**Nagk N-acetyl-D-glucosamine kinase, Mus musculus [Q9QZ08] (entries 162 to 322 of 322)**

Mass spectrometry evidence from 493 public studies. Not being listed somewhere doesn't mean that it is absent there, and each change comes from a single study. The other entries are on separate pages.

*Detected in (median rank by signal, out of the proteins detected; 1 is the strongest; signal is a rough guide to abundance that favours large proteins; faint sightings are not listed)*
mesangial cells | #2300 of 3500 (1 study)
cardiac outflow tract | #3100 of 6200 (1 study)
cerebellum | #3200 of 6500 (4 studies, 2500 to 4200)
cortical neurons (Mus musculus with West Nile virus) | #2700 of 4800 (1 study)
immortalized macrophages | #2800 of 4900 (1 study)
primary myoblasts | #3100 of 6000 (1 study)
lung fibroblasts | #3300 of 7100 (1 study)
intestinal organoids | #2900 of 5300 (2 studies, 2700 to 3000)
cortical astrocytes | #3200 of 6500 (1 study)
glomerular endothelial cells | #2500 of 4000 (1 study)
embryonic fibroblasts | #3300 of 6700 (15 studies, middle half 2100 to 3600)
gastrocnemius muscle | #2800 of 4700 (2 studies, 2600 to 2900)
Hoxb8-derived neutrophils | #2600 of 3900 (1 study)
neocortex | #2900 of 5100 (1 study)
cortico-hippocampal neurons | #2500 of 3800 (1 study)
neural retina | #3300 of 6200 (2 studies, 2900 to 3600)
skeletal muscle | #2800 of 4600 (5 studies, 1500 to 3400)
embryonic stem cells | #3200 of 5900 (8 studies, middle half 2900 to 3700)
bone marrow monocytes | #2700 of 4100 (1 study)
hematopoietic progenitor cells | #3400 of 6600 (1 study)
cancer-associated fibroblasts | #3200 of 5500 (1 study)
bone marrow neutrophils | #2700 of 4100 (2 studies, 2700 to 2800)
colon epithelial cells | #3700 of 7300 (2 studies, 3600 to 3800)
late 1-cell embryo | #3100 of 5200 (2 studies, 3000 to 3200)
small cell lung cancer cells | #3300 of 5700 (1 study)
brain endothelial cells | #3700 of 7200 (1 study)
LLC cells | #3200 of 5500 (1 study)
quadriceps muscle | #3100 of 4700 (2 studies, 2600 to 3500)
MII oocytes | #3300 of 5200 (2 studies, 3100 to 3500)
B cells | #3800 of 6800 (2 studies, 3200 to 4400)
forearm bone | #3800 of 6400 (1 study)
pancreatic epithelial cells | #3500 of 5400 (1 study)
MEF cells | #3500 of 5100 (1 study)
activated B cells | #4300 of 7800 (2 studies)
pancreatic cancer cells | #4100 of 7100 (1 study)
CD4+ T cells | #4200 of 7100 (5 studies, 2700 to 5100)
iKras PDAC cells | #3600 of 5100 (1 study)
B16-F10 cells | #4300 of 7400 (1 study)
pelvis | #4000 of 6100 (1 study)
LM3 cells | #4000 of 5800 (1 study)
blood myeloid cells | #4100 of 6000 (1 study)
intestinal epithelial cells | #4500 of 7300 (1 study)
CD8+ T cells | #4500 of 7200 (4 studies, 2900 to 4900)
cytotoxic T cells | #4400 of 6800 (3 studies, 4100 to 4400)
forebrain | #4600 of 7600 (1 study)
femur | #4200 of 6200 (1 study)
Th2 cells | #4600 of 7200 (2 studies, 4400 to 4900)
embryo head | #4800 of 7400 (1 study)
T cells | #4900 of 7400 (1 study)
pluripotent stem cells | #4800 of 7000 (1 study)
blood progenitor cells | #5600 of 8300 (1 study)

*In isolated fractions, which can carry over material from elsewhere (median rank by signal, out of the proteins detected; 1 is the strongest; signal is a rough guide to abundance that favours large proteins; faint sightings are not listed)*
bone marrow, cytoplasm | #1000 of 7300 (1 study)
C2C12 cells, cytoplasm | #1200 of 6900 (1 study)
mesothelial cells, cytosol | #950 of 4200 (1 study)
retina photoreceptor segments, photoreceptor segments | #830 of 3000 (1 study)
retina outer nuclear layer, outer nuclear layer | #930 of 3200 (1 study)
kidney, nuclear extract | #1500 of 7200 (1 study)
cortical neuron neurites, neurites | #1200 of 4500 (1 study)
small intestinal epithelial cells, cytosol | #1300 of 4900 (1 study)
lung, nuclear extract | #1600 of 7400 (1 study)
hippocampus, cytosol | #1700 of 7800 (1 study)
hippocampus, synaptosomes | #1400 of 5000 (1 study)
brain microvessels, microvascular fragments | #2000 of 9100 (1 study)
cerebral cortex, cytosol | #1900 of 8200 (1 study)
gonadal white adipocytes, culture medium | #1900 of 6900 (1 study)
liver, nuclear extract | #1900 of 6500 (1 study)
bone marrow, membranes | #2400 of 8500 (1 study)

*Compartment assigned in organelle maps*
cytoplasm | liver

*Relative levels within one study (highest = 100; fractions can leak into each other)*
lung 100, kidney 53, spleen 46, thymus 17
blastocyst 100, 4-cell embryo 72, late 1-cell embryo 67, MII oocytes 59, down to late 2-cell embryo 48
cultured microglia 100, BV-2 cells 42, microglia 39
spleen 100, heart 95, gonadal adipose tissue 89, brain 78, down to small intestine 44
fractions of neural stem cells: cytosol 100, whole 48, nucleus 22

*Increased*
trametinib plus nintedanib (3 days) vs untreated — secreted proteins in concentrated culture supernatant of mouse 9091 pancreatic cancer cells — 1.9x (n=3)
trametinib plus nintedanib (7 days) vs untreated — secreted proteins in concentrated culture supernatant of mouse 9091 pancreatic cancer cells — 2x (n=3)
rapamycin vs no rapamycin, both with anti-IgM + anti-CD40 + IL-4 — primary B cells from mouse lymph nodes, activated in culture — 1.8x (n=3)
MYCi361 vs untreated, both activated — primary B cells from mouse lymph nodes — 1.5x (n=3)
quizartinib (24 h) vs untreated — mouse Ba/F3 cells expressing FLT3-ITD with the insertion in the juxtamembrane domain — 2x (n=4)
quizartinib (24 h) vs untreated — mouse Ba/F3 cells expressing FLT3-ITD with the insertion in the tyrosine kinase domain — 1.8x (n=4)
blastocyst vs full-grown oocyte — blastocysts from C57BL/6J female x PWK/PhJ male mice, cultured in vitro from 8-cell embryos vs full-grown oocytes of C57BL/6J female mice — quantified only in Blastocyst (n=2)
mTOR inhibitor (5 days) vs normal E4.5 — single pre-implantation mouse embryos — 1.7x (n=4)
Compound 27 Elovl1 inhibitor (5 days) vs vehicle — cytoplasmic fraction of bone marrow cells from INR leukemic mice co-cultured with bone marrow endothelial cells — 1.6x (n=3)
Compound 27 Elovl1 inhibitor (7 days) vs vehicle — membrane fraction of bone marrow cells from INR leukemic mice co-cultured with bone marrow endothelial cells — 1.5x (n=3)
Clpp knockout vs control, both with non-targeting siRNA — immortalized mouse embryonic fibroblasts — quantified only in CLPP KO (n=3)
Clpp knockout plus Lonp1 knockdown vs control — immortalized mouse embryonic fibroblasts — quantified only in CLPP KO + LONP1 KD (n=3)
4 weeks high-fat diet then 4 weeks chow vs 8 weeks regular chow — epididymal visceral white adipose tissue of mice — 1.7x (n=5)
Ctu1 knockout vs control, both with 50 nM rapamycin — mouse EPP2 pancreatic cancer cells with doxycycline-induced Cas9 — 3.2x (n=5)
Elp3 knockout vs control, both with 50 nM rapamycin — mouse EPP2 pancreatic cancer cells with doxycycline-induced Cas9 — 3.5x (n=5)
50 nM rapamycin (40 h) vs DMSO in Ctu1 knockout cells — mouse EPP2 pancreatic cancer cells with doxycycline-induced Cas9 — 4.1x (n=5)
50 nM rapamycin (40 h) vs DMSO in Elp3 knockout cells — mouse EPP2 pancreatic cancer cells with doxycycline-induced Cas9 — 3.4x (n=5)
medium from Atg7 knockout adipocytes vs medium from wild type adipocytes, both on high-fat diet — medium conditioned for 24 h by gonadal white adipose tissue adipocytes from high-fat-diet-fed mice — 2x (n=4)
heterozygous Chchd10 mutant knock-in vs wild type — heart tissue of mice — 1.7x (n=4)
CMTR1 conditional knockout (Emx1-Cre) vs wild type — hippocampus of 10-week-old male mice — 1.5x (n=4)
day 4 neutrophils vs day 0 progenitors, control cells — neutrophils differentiated from mouse Hoxb8 cells for 4 days vs mouse Hoxb8 cell-derived progenitors, before differentiation — 2.7x (n=3)
differentiated enterocyte-like state (Wnt inhibition with IWP-2) vs crypt-like state (Wnt stimulation with CHIR99021) — mini-gut organoids grown from mouse Lgr5+ intestinal stem cells in Matrigel — 3.9x (n=3)
differentiated (Wnt inhibition, IWP-2) vs crypt-like (Wnt stimulation, CHIR99021) — mini-gut organoids grown in Matrigel from mouse Lgr5+ intestinal stem cells — 3.9x (n=3)
4-OHT-induced Cdk8 deletion (Cdk8/19 knockout) vs ethanol vehicle — small intestinal organoids from VillinCreER T2 Cdk8 flox/flox Cdk19 knockout mice — 1.6x (n=3)
unilateral ureteral obstruction vs sham operation — kidney of adult mice — 2.8x (n=5)
ethanol vs untreated, in Bbs4 knockout cells — mouse kidney medullary (KM) cells — quantified only in Bbs4 KO EtOH (n=3)
hepatocyte-specific HyD-LIR-Venus expression (Alb-Cre) vs HyD-LIR flox/flox control without Cre — livers of 5-week-old HyD-LIR flox/flox mice — 2.5x
advanced NASH (fibrotic) vs normal — liver of mice — 2x (n=8)
hepatocyte-specific Atg7 knockout vs control — cytoplasmic fraction of livers from 3-month-old C57BL/6 mice — 3x
hepatocyte Atg7 knockout with p62 S351A vs control — cytoplasmic fraction of livers from 3-month-old C57BL/6 mice — 1.9x
E15.5 vs E14 — neocortex lysate of CD-1 mice — 2.7x (n=3)
P0 vs E17 — neocortex lysate of CD-1 mice — 1.5x (n=3)
valinomycin vs vehicle — mouse NIH-3T3 fibroblasts — quantified only in Valinomycin (n=3)
4 weeks vs 1 week of age — spleen of C57BL/6J mice — 1.6x (n=10)

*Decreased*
LPS + IL-4 stimulation vs naive — primary B cells from mouse lymph nodes, activated in culture — 1.9x (n=3)
activated vs naive — primary B cells from mouse lymph nodes — 1.9x (n=3)
LPS and IL-4 (24 h) vs naive — CD19+ B cells sorted from lymph nodes of adult C57BL/6 mice — 1.9x (n=3)
TLR9 ligand added vs none, in wild-type B cells stimulated with anti-IgM and anti-CD40 — splenic CD23+ B cells from mice, purified and stimulated in vitro — 1.9x (n=4)
TLR9 ligand added vs none, in Rock1 knockout B cells stimulated with anti-IgM and anti-CD40 — splenic CD23+ B cells from mice, purified and stimulated in vitro — 2x (n=4)
anti-CD40 + IL-4 (40 h) vs naive — B cells purified from lymph nodes of adult C57BL/6 mice — 2.1x (n=3)
anti-IgM (40 h) vs naive — B cells purified from lymph nodes of adult C57BL/6 mice — 1.5x (n=3)
anti-IgM + anti-CD40 (40 h) vs naive — B cells purified from lymph nodes of adult C57BL/6 mice — 2.8x (n=3)
anti-IgM + anti-CD40 + IL-4 (40 h) vs naive — B cells purified from lymph nodes of adult C57BL/6 mice — 2.1x (n=3)
anti-IgM + IL-4 (40 h) vs naive — B cells purified from lymph nodes of adult C57BL/6 mice — 2x (n=3)
CD3/CD28 stimulation for 48 h vs not stimulated, Foxk1 knockout — CD8+ T cells from wild-type mice — 2.3x (n=4)
wild-type C. rodentium-attached cells (6 dpi) vs uninfected — EpCAM+ colonic epithelial cells sorted from distal colon of C57BL/6 mice — 3.4x (n=3)
CRM12 C. rodentium-attached cells (6 dpi) vs uninfected — EpCAM+ colonic epithelial cells sorted from distal colon of C57BL/6 mice — 2.8x (n=3)
C. rodentium-attached vs non-attached cells, wild-type infection at 6 dpi — EpCAM+ colonic epithelial cells sorted from distal colon of C57BL/6 mice — 1.7x (n=3)
C. rodentium-attached vs non-attached cells, CRM12 infection at 6 dpi — EpCAM+ colonic epithelial cells sorted from distal colon of C57BL/6 mice — 1.6x (n=3)
24 h of epiblast-like cell induction vs untreated — mouse embryonic stem cells (E14TG2a) differentiated towards epiblast-like cells — 1.7x (n=4)
48 h of epiblast-like cell induction vs untreated — mouse embryonic stem cells (E14TG2a) differentiated towards epiblast-like cells — 5.6x (n=4)
72 h of epiblast-like cell induction vs untreated — mouse embryonic stem cells (E14TG2a) differentiated towards epiblast-like cells — 4.6x (n=4)
serum/LIF steady state vs 2iL ground state — mouse E14Tg2a embryonic stem cells — 7.4x (n=3)
epiblast-like stem cells (72 h) vs 2iL ground state — mouse E14Tg2a embryonic stem cells — 2.9x (n=3)
2iL to serum/LIF for 3 days vs 2iL — mouse E14Tg2a embryonic stem cells — 2.9x (n=3)
2iL to serum/LIF for 7 days vs 2iL — mouse E14Tg2a embryonic stem cells — 2.3x (n=3)
2i + LIF medium vs serum + LIF medium — 46C mouse embryonic stem cells — 2.1x (n=2)
epiblast-like cells (48 h differentiation) vs naive embryonic stem cells, both wild type — epiblast-like cells differentiated for 48 h from mouse J1 embryonic stem cells vs naive mouse J1 embryonic stem cells cultured in 2i/LIF — 1.9x (n=3)
RDEB vs wild type, 3-4 weeks old — forepaws of mice — 2.2x (n=3)
48 h vs 0 h — mouse embryonic stem cell-derived gastruloids — 1.9x (n=3)
72 h vs 0 h — mouse embryonic stem cell-derived gastruloids — 2.1x (n=3)
96 h vs 0 h — mouse embryonic stem cell-derived gastruloids — 1.9x (n=3)
120 h vs 0 h — mouse embryonic stem cell-derived gastruloids — 2x (n=3)
LPS (6 h) vs untreated — immortalized mouse macrophages (wild type) — 1.7x (n=3)
LPS (24 h) vs untreated, in MARCKS knockout cells — immortalized mouse macrophages with CRISPR MARCKS knockout — 2.3x (n=3)
wild-type Citrobacter rodentium infection vs uninfected — intestinal epithelial cells isolated from the colon of mice — 1.7x (n=2)
p62 T352A knock-in vs p62 wild type, both with hepatocyte Atg7 knockout — cytoplasmic fraction of livers from 3-month-old C57BL/6 mice — 2.3x
osmotic stress (sucrose 450 mosm/L, 24 h) vs control medium, both mock transfected — mouse embryonic fibroblast (MEF) cells — 3.1x (n=5)
osmotic stress (sucrose 450 mosm/L, 24 h) vs control medium, both Bpgm knockdown — mouse embryonic fibroblast (MEF) cells — 2.5x (n=5)
postnatal day 5 vs day 2 — oocytes isolated from mouse ovaries — 1.8x (n=6)
postnatal day 15 vs day 10 — oocytes isolated from mouse ovaries — 1.7x (n=6)
cold (5 °C) vs thermoneutral (30 °C), 3 weeks — subcutaneous white adipose tissue of male C57BL/6J mice — 1.6x (n=5)
corneal abrasion (18 h) vs basal, in Pax6+/- mutant mice — tears of adult male mice — 1.6x (n=5)

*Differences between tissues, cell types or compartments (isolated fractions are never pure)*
MoVes vs small EVs — extracellular vesicles from mouse 4T1 breast cancer cells — 4.5x lower (n=3)
MoVes vs large EVs — extracellular vesicles from mouse 4T1 breast cancer cells — 5.1x lower (n=3)
brain capillary fraction vs whole brain lysate — Mus musculus — 3.2x lower (n=4)
isolated brain endothelial cells vs full brain tissue — Mus musculus — 2.3x lower (n=4)
kidney vs liver, ZT4 — Mus musculus nuclear extract — 1.6x higher (n=3)
kidney vs liver, ZT7 — Mus musculus nuclear extract — 1.7x higher (n=3)
kidney vs liver, ZT10 — Mus musculus nuclear extract — 1.6x higher (n=3)
left atrium vs left ventricle — heart tissue of mice — 1.5x higher (n=3)
lung vs kidney — Mus musculus — 1.6x higher (n=3)
lung vs liver, ZT7 — Mus musculus nuclear extract — 2x higher (n=3)
nucleus vs whole cell input — mouse neural stem cells — 2.2x lower (n=4)
nucleus vs cytosol — mouse neural stem cells — 4.6x lower (n=4)
sorted mast cells vs total peritoneal exudate cells — Mus musculus — 2.6x higher (n=6)
pDC vs cDC1 — Mus musculus — 1.5x lower (n=4)
thymus vs spleen — Mus musculus — 3x lower (n=3)